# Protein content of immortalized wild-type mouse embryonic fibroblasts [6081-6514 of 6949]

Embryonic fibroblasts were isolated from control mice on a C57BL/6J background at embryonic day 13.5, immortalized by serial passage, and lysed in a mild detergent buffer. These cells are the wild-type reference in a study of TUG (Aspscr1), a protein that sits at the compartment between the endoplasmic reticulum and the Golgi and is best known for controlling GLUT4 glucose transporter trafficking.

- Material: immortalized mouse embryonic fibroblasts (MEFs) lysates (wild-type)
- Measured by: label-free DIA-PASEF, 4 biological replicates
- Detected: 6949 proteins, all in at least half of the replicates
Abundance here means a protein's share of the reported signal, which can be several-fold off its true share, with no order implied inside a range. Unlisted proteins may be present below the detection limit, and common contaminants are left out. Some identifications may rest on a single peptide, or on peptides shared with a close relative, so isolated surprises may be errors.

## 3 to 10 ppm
Bile salt export pump (Abcb11); ATP-binding cassette sub-family B member 6 (Abcb6); ATP-binding cassette sub-family C member 5 (Abcc5); Tyrosine-protein kinase ABL1 (Abl1); BRCA1-A complex subunit Abraxas 1 (Abraxas1); Activator of basal transcription 1 (ABT1); Acyl-CoA dehydrogenase family member 11 (Acad11); Activin receptor type-1 (Acvr1); Protein argonaute-1 (Ago1); Protein argonaute-3 (AGO3); Transcription factor Gibbin (Ahdc1); Aryl hydrocarbon receptor (Ahr); AKT-interacting protein (Aktip); Nuclear protein AMMECR1 (Ammecr1); AMMECR1-like protein (Ammecr1l); Angiomotin-like protein 2 (Amotl2); Protein angel homolog 2 (Angel2); Ankyrin repeat domain-containing protein 10 (Ankrd10); Ankyrin repeat domain-containing protein 39 (Ankrd39); Ankyrin repeat domain-containing protein 49 (Ankrd49); Anoctamin-8 (Ano8); AP-3 complex subunit mu-2 (Ap3m2); Arf-GAP with Rho-GAP domain, ANK repeat and PH domain-containing protein 1 (Arap1); Rho GTPase-activating protein 24 (Arhgap24).
Rho guanine nucleotide exchange factor 28 (Arhgef28); AT-rich interactive domain-containing protein 1A (Arid1a); AT-rich interactive domain-containing protein 1B (Arid1b); AT-rich interactive domain-containing protein 5B (Arid5b); ADP-ribosylation factor-like protein 6-interacting protein 6 (Arl6ip6); Arylsulfatase K (Arsk); Ubiquitin-like protein ATG12 (Atg12); Autophagy-related protein 2 homolog A (Atg2a); Serine-protein kinase ATM (Atm); V-type proton ATPase 116 kDa subunit a 2 (Atp6v0a2); Ataxin-1 (Atxn1); UDP-GalNAc:beta-1,3-N-acetylgalactosaminyltransferase 1 (B3galnt1); Transcription regulator protein BACH1 (Bach1); BRCA1-associated RING domain protein 1 (Bard1); Breast cancer anti-estrogen resistance protein 3 homolog (Bcar3); Protein bicaudal D homolog 1 (Bicd1); Bone morphogenetic protein receptor type-2 (Bmpr2); BCL2/adenovirus E1B 19 kDa protein-interacting protein 3 (Bnip3); BolA-like protein 3 (Bola3); Serine/threonine-protein kinase BRSK2 (Brsk2); Mitotic checkpoint serine/threonine-protein kinase BUB1 (Bub1); Complement C1r-A subcomponent (C1ra); Calpain-6 (Capn6); Chromobox protein homolog 8 (Cbx8).
Protein chibby homolog 1 (Cby1); Coiled-coil domain-containing protein 85C (Ccdc85c); Cyclin-L1 (Ccnl1); Cyclin-Y (Ccny); Cdc42 effector protein 3 (Cdc42ep3); Mitochondrial tRNA methylthiotransferase CDK5RAP1 (Cdk5rap1); DNA replication factor Cdt1 (Cdt1); Cilia- and flagella-associated protein 418 (Cfap418); Putative glutathione-specific gamma-glutamylcyclotransferase 2 (Chac2); Chromosome alignment-maintaining phosphoprotein 1 (Champ1); Chromodomain-helicase-DNA-binding protein 1-like (Chd1l); Cholinephosphotransferase 1 (Chpt1); Claudin domain-containing protein 1 (Cldnd1); Protein CLN8 (Cln8); Circadian locomoter output cycles protein kaput (Clock); Carboxymethylenebutenolidase homolog (Cmbl); C-Maf-inducing protein (Cmip); Nuclear envelope phosphatase-regulatory subunit 1 (Cnep1r1); Metal transporter CNNM3 (Cnnm3); Centlein (Cntln); Contactin-associated protein 1 (Cntnap1); Collagen alpha-1(XVIII) chain (Col18a1); Collagen alpha-1(II) chain (Col2a1); Ceruloplasmin (Cp).
Cleavage and polyadenylation specificity factor subunit 4 (CPSF4); Dihydropyrimidinase-related protein 1 (Crmp1); Casein kinase I isoform alpha (Csnk1a1); Di-N-acetylchitobiase (Ctbs); CWF19-like protein 2 (Cwf19l2); Transmembrane reductase CYB561D2 (CYB561D2); Cytochrome P450 3A13 (Cyp3a13); Cytohesin-1 (Cyth1); m7GpppN-mRNA hydrolase (Dcp2); Phospholipase DDHD1 (Ddhd1); ATP-dependent DNA helicase DDX11 (Ddx11); ATP-dependent RNA helicase DDX51 (Ddx51); ATP-dependent RNA helicase DDX54 (Ddx54); DENN domain-containing protein 1A (Dennd1a); DENN domain-containing protein 3 (Dennd3); Protein DENND6A (Dennd6a); Deubiquitinase DESI2 (Desi2); Polyprenol dehydrogenase (Dhrsx); Divergent protein kinase domain 1B (Dipk1b); Rho GTPase-activating protein 7 (Dlc1); Disks large homolog 5 (Dlg5); Distal membrane-arm assembly complex protein 2 (Dmac2); DNA methyltransferase 1-associated protein 1 (Dmap1); DnaJ homolog subfamily C member 17 (Dnajc17).
DnaJ homolog subfamily C member 25 (Dnajc25); Dedicator of cytokinesis protein 6 (Dock6); Protein DOP1B (Dop1b); Desmoplakin (Dsp); Probable E3 ubiquitin-protein ligase DTX2 (Dtx2); Cytoplasmic dynein 2 heavy chain 1 (Dync2h1); Protein ECT2 (Ect2); Protein EFR3 homolog A (Efr3a); Eukaryotic translation initiation factor 4E type 3 (Eif4e3); Engulfment and cell motility protein 1 (Elmo1); Ectonucleoside triphosphate diphosphohydrolase 6 (Entpd6); Band 4.1-like protein 5 (Epb41l5); Epsin-3 (Epn3); Receptor tyrosine-protein kinase erbB-2 (Erbb2); DNA repair endonuclease XPF (Ercc4); ERO1-like protein beta (Ero1b); Ena/VASP-like protein (Evl); Exonuclease 3'-5' domain-containing protein 2 (Exd2); Protein phosphatase EYA3 (Eya3); Histone-lysine N-methyltransferase EZH2 (Ezh2); Fanconi anemia core complex-associated protein 100 (Faap100); Protein FAM110C (Fam110c); Constitutive coactivator of peroxisome proliferator-activated receptor gamma (Fam120b); Protein FAM185A (Fam185a).
Protein FAM221A (Fam221a); Fanconi anemia group I protein homolog (Fanci); Fibrillin-1 (Fbn1); F-box/LRR-repeat protein 6 (Fbxl6); F-box only protein 38 (Fbxo38); F-box only protein 5 (Fbxo5); IgG receptor FcRn large subunit p51 (Fcgrt); F-BAR and double SH3 domains protein 1 (Fchsd1); Protein fem-1 homolog B (Fem1b); Protein fem-1 homolog C (FEM1C); Flt3-interacting zinc finger protein 1 (Fiz1); Ketosamine-3-kinase (Fn3krp); Fos-related antigen 1 (Fosl1); FERM domain-containing protein 6 (Frmd6); Plasma alpha-L-fucosidase (Fuca2); Tyrosine-protein kinase Fyn (FYN); Gigaxonin (Gan); GAS2-like protein 1 (Gas2l1); Growth arrest-specific protein 6 (Gas6); Golgi-associated kinase 1B (Gask1b); Guanylate-binding protein 7 (Gbp7); Intron Large complex component GCFC2 (Gcfc2); Beta-1,3-galactosyl-O-glycosyl-glycoprotein beta-1,6-N-acetylglucosaminyltransferase (Gcnt1); Lysophospholipase D GDPD1 (Gdpd1).
Gem-associated protein 2 (Gemin2); Gem-associated protein 8 (Gemin8); Ribosome-releasing factor 2, mitochondrial (Gfm2); N-acetyllactosaminide alpha-1,3-galactosyltransferase (Ggta1); mRNA export factor GLE1 (Gle1); Guanine nucleotide-binding protein G(I)/G(S)/G(O) subunit gamma-10 (Gng10); Golgi phosphoprotein 3-like (GOLPH3L); G protein-coupled receptor associated sorting protein 3 (Gprasp3); G protein-coupled receptor kinase 5 (GRK5); GrpE protein homolog 2, mitochondrial (Grpel2); Gasdermin-A (Gsdma); GTP-binding protein 10 (Gtpbp10); Serine/threonine-protein kinase haspin (Haspin); HMG box-containing protein 1 (Hbp1); E3 ubiquitin-protein ligase HERC2 (Herc2); Homocysteine-responsive endoplasmic reticulum-resident ubiquitin-like domain member 1 protein (Herpud1); BLOC-2 complex member HPS3 (Hps3); Islet cell autoantigen 1 (Ica1); Interleukin-1 receptor antagonist protein (Il1rn); Inhibitor of growth protein 4 (Ing4); Inositol polyphosphate-4-phosphatase type I A (Inpp4a); Inositol polyphosphate 5-phosphatase K (Inpp5k); Integrator complex subunit 4 (Ints4); Interferon regulatory factor 5 (Irf5).
Interferon-stimulated 20 kDa exonuclease-like 2 (Isg20l2); Integrin alpha-1 (Itga1); Protein Jade-3 (Jade3); KAT8 regulatory NSL complex subunit 2 (KANSL2); Katanin p60 ATPase-containing subunit A-like 1 (Katnal1); Kelch repeat and BTB domain-containing protein 4 (Kbtbd4); Lysine-specific demethylase 3A (Kdm3a); Lysine-specific demethylase 4B (Kdm4b); Kelch-like protein 11 (Klhl11); Krev interaction trapped protein 1 (Krit1); Laminin subunit alpha-4 (Lama4); LEM domain-containing protein 2 (Lemd2); DNA ligase 4 (Lig4); LIM and senescent cell antigen-like-containing domain protein 2 (Lims2); Protein lin-9 homolog (Lin9); Lysophosphatidic acid receptor 1 (Lpar1); Lysophosphatidylcholine acyltransferase 2 (Lpcat2); Tyrosine-protein kinase Lyn (Lyn); LysM and putative peptidoglycan-binding domain-containing protein 1 (Lysmd1); Lysosomal-trafficking regulator (Lyst); Leucine zipper putative tumor suppressor 2 (Lzts2); Repressor of RNA polymerase III transcription MAF1 homolog (Maf1); Amine oxidase [flavin-containing] B (Maob); Dual specificity mitogen-activated protein kinase kinase 5 (Map2k5).
MAPK-interacting and spindle-stabilizing protein-like (Mapk1ip1l); Mitogen-activated protein kinase 7 (MAPK7); Serine/threonine-protein kinase MARK1 (Mark1); MARVEL domain-containing protein 1 (Marveld1); Microtubule-associated serine/threonine-protein kinase 3 (Mast3); Matrilin-2 (Matn2); MAU2 chromatid cohesion factor homolog (Mau2); Microcephalin (Mcph1); Microspherule protein 1 (Mcrs1); Methyl-CpG-binding protein 2 (Mecp2); Mediator of RNA polymerase II transcription subunit 11 (Med11); Mediator of RNA polymerase II transcription subunit 27 (Med27); Menin (Men1); 12S rRNA N(4)-cytidine methyltransferase METTL15 (Mettl15); MAP kinase-interacting serine/threonine-protein kinase 2 (Mknk2); Vacuolar fusion protein MON1 homolog A (MON1A); Motile sperm domain-containing protein 1 (MOSPD1); Mpv17-like protein 2 (Mpv17l2); Myelin protein zero-like protein 1 (Mpzl1); MRG/MORF4L-binding protein (Mrgbp); Large ribosomal subunit protein bL34m (Mrpl34); Large ribosomal subunit protein mL52 (Mrpl52); Bifunctional methylenetetrahydrofolate dehydrogenase/cyclohydrolase 2, mitochondrial (Mthfd2l); 5-formyltetrahydrofolate cyclo-ligase (Mthfs).
Phosphatidylinositol-3,5-bisphosphate 3-phosphatase MTMR14 (Mtmr14); Protein MTSS 1 (Mtss1); Unconventional myosin-IXa (Myo9a); RNA cytidine acetyltransferase (Nat10); Neurobeachin (Nbea); Nck-associated protein 5-like (Nckap5l); NCK-interacting protein with SH3 domain (Nckipsd); Nuclear receptor coactivator 6 (Ncoa6); NADPH-dependent diflavin oxidoreductase 1 (Ndor1); Serine/threonine-protein kinase Nek1 (Nek1); Neogenin (Neo1); Nuclear factor of activated T-cells, cytoplasmic 3 (Nfatc3); Neuroguidin (Ngdn); Na(+)/H(+) exchange regulatory cofactor NHE-RF2 (Nherf2); NLR family member X1 (Nlrx1); Nitric oxide-associated protein 1 (Noa1); Nucleolar protein 3 (Nol3); Polynucleotide 5'-hydroxyl-kinase NOL9 (Nol9); Neuronal pentraxin receptor (Nptxr); Nuclear receptor-binding factor 2 (Nrbf2); Non-structural maintenance of chromosomes element 1 homolog (Nsmce1); Protein N-terminal glutamine amidohydrolase (Ntaq1); Oxidized purine nucleoside triphosphate hydrolase (Nudt1); NTF2-related export protein 2 (Nxt2).
ORC ubiquitin ligase 1 (Obi1); 2-oxoglutarate and iron-dependent oxygenase domain-containing protein 3 (Ogfod3); N-glycosylase/DNA lyase (Ogg1); Olfactomedin-like protein 2B (Olfml2b); Protein OSCP1 (Oscp1); Otogelin-like protein (Otogl); OTU domain-containing protein 5 (Otud5); Oxidoreductase NAD-binding domain-containing protein 1 (Oxnad1); Prolyl 3-hydroxylase 2 (P3h2); Peptidyl-glycine alpha-amidating monooxygenase (Pam); Pantothenate kinase 1 (Pank1); Protein mono-ADP-ribosyltransferase PARP14 (Parp14); Probable proline--tRNA ligase, mitochondrial (Pars2); PAX3- and PAX7-binding protein 1 (Paxbp1); Pre-B-cell leukemia transcription factor 3 (Pbx3); Podoplanin (Pdpn); All trans-polyprenyl-diphosphate synthase PDSS1 (Pdss1); GPI inositol-deacylase (Pgap1); Polyhomeotic-like protein 3 (Phc3); PHD finger protein 10 (Phf10); PH domain leucine-rich repeat-containing protein phosphatase 2 (Phlpp2); Phytanoyl-CoA dioxygenase, peroxisomal (Phyh); E3 SUMO-protein ligase PIAS1 (Pias1); GPI alpha-1,2-mannosyltransferase 3 (Pigb).
Urokinase plasminogen activator surface receptor (Plaur); Pleckstrin homology domain-containing family G member 3 (Plekhg3); Pleckstrin homology domain-containing family G member 5 (Plekhg5); Pleckstrin homology domain-containing family M member 2 (Plekhm2); Plexin-A2 (Plxna2); Arginine/serine-rich protein PNISR (Pnisr); DNA polymerase kappa (Polk); DNA-directed RNA polymerase II subunit GRINL1A (Polr2m); DNA-directed RNA polymerase III subunit RPC4 (Polr3d); Ribonuclease P/MRP protein subunit POP5 (Pop5); Suppressor of SWI4 1 homolog (Ppan); Protein phosphatase 1 regulatory subunit 36 (Ppp1r36); Serine/threonine-protein phosphatase 2A 56 kDa regulatory subunit beta isoform (Ppp2r5b); Serine/threonine-protein phosphatase 6 regulatory subunit 2 (Ppp6r2); PR domain zinc finger protein 10 (Prdm10); Major prion protein (Prnp); Peroxiredoxin-like 2C (Prxl2c); Proline-serine-threonine phosphatase-interacting protein 2 (Pstpip2); Tyrosine-protein phosphatase non-receptor type 13 (Ptpn13); Receptor-type tyrosine-protein phosphatase eta (Ptprj); tRNA pseudouridine(38/39) synthase (Pus3); Periodic tryptophan protein 2 homolog (Pwp2); PWWP domain-containing DNA repair factor 3A (Pwwp3a); Rab11 family-interacting protein 2 (Rab11fip2).
Ras-related protein Rab-27B (Rab27b); Ras-related protein Rab-39B (Rab39b); Guanine nucleotide exchange factor for Rab-3A (Rab3il1); Cell cycle checkpoint protein RAD1 (Rad1); Cell cycle checkpoint protein RAD17 (Rad17); Retinoic acid early-inducible protein 1-alpha (Raet1a/Raet1b/Raet1c/…); Rap guanine nucleotide exchange factor 2 (Rapgef2); Ras association domain-containing protein 5 (Rassf5); Ras association domain-containing protein 8 (Rassf8); Ribosomal biogenesis factor (Rbis); RCC1 and BTB domain-containing protein 1 (Rcbtb1); ATP-dependent DNA helicase Q4 (Recql4); DNA-binding protein REPIN1 (Repin1); Retroelement silencing factor 1 (Resf1); Raftlin-2 (Rftn2); Ral guanine nucleotide dissociation stimulator-like 2 (Rgl2); Regulator of G-protein signaling 17 (Rgs17); Guanine nucleotide exchange factor subunit RIC1 (Ric1); RILP-like protein 2 (Rilpl2); Regulator of microtubule dynamics protein 2 (Rmdn2); Rho-related GTP-binding protein RhoE (Rnd3); E3 ubiquitin-protein ligase RNF14 (Rnf14); E3 ubiquitin-protein ligase RNF31 (Rnf31); E3 ubiquitin-protein ligase RNF34 (Rnf34).
Putative RNA polymerase II subunit B1 CTD phosphatase Rpap2 (Rpap2); Ribosomal RNA-processing protein 8 (Rrp8); Runt-related transcription factor 1 (Runx1); Scaffold attachment factor B2 (Safb2); Protein salvador homolog 1 (Sav1); Myotubularin-related protein 13 (Sbf2); Protein SCAI (Scai); Secernin-3 (Scrn3); Protein-associating with the carboxyl-terminal domain of ezrin (Scyl3); Selenocysteine insertion sequence-binding protein 2-like (Secisbp2l); Semaphorin-3A (Sema3a); Semaphorin-3E (Sema3e); Semaphorin-4B (Sema4b); O-phosphoseryl-tRNA(Sec) selenium transferase (Sepsecs); Leukocyte elastase inhibitor A (Serpinb1a); Small glutamine-rich tetratricopeptide repeat-containing protein beta (Sgtb); SH3 domain-binding protein 2 (Sh3bp2); Short stature homeobox protein 2 (Shox2); SUMO-interacting motif-containing protein 1 (Simc1); Paired amphipathic helix protein Sin3b (Sin3b); Signal-induced proliferation-associated protein 1 (Sipa1); Sickle tail protein (Skt); Sodium/bile acid cotransporter 7 (Slc10a7); Solute carrier family 15 member 4 (Slc15a4).
Solute carrier family 23 member 2 (Slc23a2); Mitochondrial ornithine transporter 1 (Slc25a15); Mitochondrial glutathione transporter SLC25A40 (Slc25a40); Proton-coupled zinc antiporter SLC30A5 (Slc30a5); Zinc transporter 6 (SLC30A6); Solute carrier family 35 member F2 (Slc35f2); Anion exchange protein 2 (Slc4a2); SWI/SNF-related matrix-associated actin-dependent regulator of chromatin subfamily D member 3 (Smarcd3); Structural maintenance of chromosomes protein 5 (Smc5); Guanine nucleotide exchange protein SMCR8 (Smcr8); Nonsense-mediated mRNA decay factor SMG7 (Smg7); Protein smoothened (Smo); Acid sphingomyelinase-like phosphodiesterase 3b (Smpdl3b); Sorting nexin-21 (Snx21); Sorting nexin-24 (Snx24); Ankyrin repeat domain-containing protein SOWAHC (Sowahc); Protein Spindly (Spdl1); Protein spire homolog 1 (Spire1); 28S rRNA (uridine-N(3))-methyltransferase (Spout1); Signal peptide peptidase-like 2A (Sppl2a); Sterol regulatory element-binding protein 2 (Srebf2); Serine racemase (Srr); StAR-related lipid transfer protein 5 (Stard5); Double-stranded RNA-binding protein Staufen homolog 2 (Stau2).
Serine/threonine-protein kinase 17B (Stk17b); Syntaxin-binding protein 4 (Stxbp4); STAGA complex 65 subunit gamma (Supt7l); Polycomb protein Suz12 (Suz12); Nesprin-3 (Syne3); Protein TANC2 (Tanc2); Antigen peptide transporter 1 (Tap1); Antigen peptide transporter 2 (Tap2); Tapasin-related protein (Tapbpl); TBC1 domain family member 2A (Tbc1d2); TBC1 domain family member 31 (Tbc1d31); Transcription factor 20 (Tcf20); Testis-expressed protein 2 (Tex2); TGF-beta receptor type-2 (Tgfbr2); Transforming growth factor beta receptor type 3 (Tgfbr3); Transforming growth factor-beta receptor-associated protein 1 (Tgfbrap1); U6 snRNA (guanine-N(2))-methyltransferase THUMPD2 (Thumpd2); Rho guanine nucleotide exchange factor TIAM1 (Tiam1); TIMELESS-interacting protein (Tipin); TLC domain-containing protein 1 (Tlcd1); Transmembrane protein 131 (Tmem131); Transmembrane protein 132A (Tmem132a); Transmembrane protein 184B (Tmem184b); Transmembrane protein 231 (Tmem231).
Transmembrane protein 62 (Tmem62); Protein O-mannosyl-transferase TMTC4 (Tmtc4); Two pore calcium channel protein 1 (Tpcn1); Targeting protein for Xklp2 (Tpx2); TRAF3-interacting protein 1 (Traf3ip1); TNF receptor-associated factor 6 (Traf6); Zinc finger protein RFP (Trim27); Tripartite motif-containing protein 44 (Trim44); Tripartite motif-containing protein 59 (Trim59); Transient receptor potential cation channel subfamily M member 7 (Trpm7); Pseudouridylate synthase TRUB2, mitochondrial (Trub2); Tetraspanin-14 (Tspan14); Tetraspanin-4 (Tspan4); Thiosulfate sulfurtransferase/rhodanese-like domain-containing protein 3 (Tstd3); Tetratricopeptide repeat protein 7B (Ttc7b); Gamma-tubulin complex component 5 (Tubgcp5); Tubby-related protein 4 (Tulp4); Thioredoxin reductase 3 (Txnrd3); tRNA wybutosine-synthesizing protein 3 homolog (Tyw3); UDP-glucuronosyltransferase 1A6 (Ugt1a6); UDP-glucuronosyltransferase 1A7 (Ugt1a7); BRCA1-A complex subunit RAP80 (Uimc1); Netrin receptor UNC5B (Unc5b); Uroporphyrinogen-III synthase (Uros).
Ubiquitin carboxyl-terminal hydrolase 11 (Usp11); Ubiquitin carboxyl-terminal hydrolase 32 (Usp32); USP6 N-terminal-like protein (Usp6nl); U3 small nucleolar RNA-associated protein 6 homolog (Utp6); Vacuolar protein sorting-associated protein 54 (Vps54); Vacuolar protein sorting-associated protein 8 homolog (Vps8); WD repeat-containing protein 3 (Wdr3); WD repeat-containing protein 35 (Wdr35); WD repeat-containing protein 47 (Wdr47); WD repeat-containing protein 89 (Wdr89); WD repeat-containing protein 90 (Wdr90); DNA repair protein complementing XP-A cells homolog (Xpa); Xylosyltransferase 2 (XYLT2); YEATS domain-containing protein 2 (Yeats2); Z-DNA-binding protein 1 (Zbp1); Zinc finger CCCH domain-containing protein 14 (Zc3h14); Zinc finger CCHC domain-containing protein 17 (Zcchc17); rRNA N(6)-adenosine-methyltransferase ZCCHC4 (Zcchc4); Palmitoyltransferase ZDHHC5 (Zdhhc5); Zinc finger E-box-binding homeobox 1 (Zeb1); Abscission/NoCut checkpoint regulator (Zfyve19); Zinc finger FYVE domain-containing protein 26 (Zfyve26); Zinc finger CCCH-type with G patch domain-containing protein (Zgpat); Zinc fingers and homeoboxes protein 2 (Zhx2).
DBIRD complex subunit ZNF326 (Znf326); Zinc finger protein 34 (ZNF34).